## Tmem129 – E3 ubiquitin-protein ligase TM129, Mus musculus

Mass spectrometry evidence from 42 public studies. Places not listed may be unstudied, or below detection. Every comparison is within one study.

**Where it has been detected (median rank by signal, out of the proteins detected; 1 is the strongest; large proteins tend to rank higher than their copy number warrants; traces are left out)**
spermatocytes: no. 3300 of 7000 (1 study)
round spermatids: no. 3800 of 7000 (1 study)
visceral adipose tissue: no. 4300 of 8700 (1 study)
lung adenocarcinoma cells: no. 3500 of 5500 (1 study)
astrocytes: no. 4000 of 6800 (2 studies)
subcutaneous adipose tissue: no. 4500 of 8700 (1 study)
mini-oocytes: no. 3800 of 6000 (1 study)
hepatoma cells: no. 4700 of 8600 (1 study)
hepatocytes: no. 4300 of 7100 (2 studies, 3500 to 5200)
heart: no. 4000 of 5900 (1 study)
liver: no. 4500 of 7300 (8 studies, middle half 4300 to 4800)
glomerulus: no. 4100 of 6200 (2 studies, 4000 to 4300)
brown adipose tissue: no. 4700 of 7900 (1 study)
testis: no. 4900 of 8600 (3 studies, 2500 to 5400)
retina: no. 4600 of 7300 (1 study)
podocytes: no. 4700 of 7400 (1 study)
cultured microglia: no. 4700 of 7000 (1 study)
microglia: no. 5100 of 8300 (2 studies, 3900 to 6300)
gonadal white adipocytes: no. 5200 of 7600 (1 study)
Hepa 1-6 cells: no. 5400 of 7800 (1 study)
thoracic aorta: no. 5500 of 7900 (1 study)
embryonic fibroblasts: no. 5800 of 8800 (3 studies, 5600 to 5800)
glomeruli: no. 6600 of 9700 (1 study)

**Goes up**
activated vs naive — primary B cells from mouse lymph nodes — quantified only in Activated control (n=3)
CD3/CD28 activation for 48 h vs non-stimulated, empty vector — primary CD4+ T cells from mice transduced with an empty vector — quantified only in Control 48 h (n=4)
CYLD-deficient vs wild-type, day 3 of reprogramming — mouse embryonic fibroblasts and early iPSC colonies during reprogramming with Yamanaka factors — quantified only in KO day 3 (n=3)
hepatocyte-specific Atg7 knockout vs control — cytoplasmic fraction of livers from 3-month-old C57BL/6 mice — 1.9-fold
hepatocyte Atg7 knockout with p62 S351A vs control — cytoplasmic fraction of livers from 3-month-old C57BL/6 mice — 1.6-fold
HCC recurrence vs no recurrence — distant normal liver tissue of mice with hepatocellular carcinoma — 1.9-fold (n=7)
low arginine vs normal arginine medium, both with GCN2iB — mouse MBEC4 brain microvascular endothelial cells — 1.6-fold (n=3)
8F mini-oocytes (day 21) vs in vivo fully grown oocytes — oocyte-like cells (mini-oocytes) induced in culture from mouse embryonic stem cells vs fully grown oocytes collected from ovaries of mice — 1.8-fold (n=3)
hypoxia vs normoxia, wild type — murine T cells — 2.3-fold (n=4)

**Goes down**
4 weeks vs 1 week of age — brain of C57BL/6J mice — 2.1-fold (n=9)
Mtch2 siRNA knockdown vs control siRNA — mitochondria isolated from immortalized mouse brown adipocytes differentiated in culture — 1.7-fold (n=4)
day 3 vs day 0 of reprogramming, CYLD-deficient — mouse embryonic fibroblasts and early iPSC colonies during reprogramming with Yamanaka factors — 2.5-fold (n=3)
CDAHFD vs regular chow — liver of mice — 1.5-fold (n=6)
p62 T352A knock-in vs p62 wild type, both with hepatocyte Atg7 knockout — cytoplasmic fraction of livers from 3-month-old C57BL/6 mice — 1.5-fold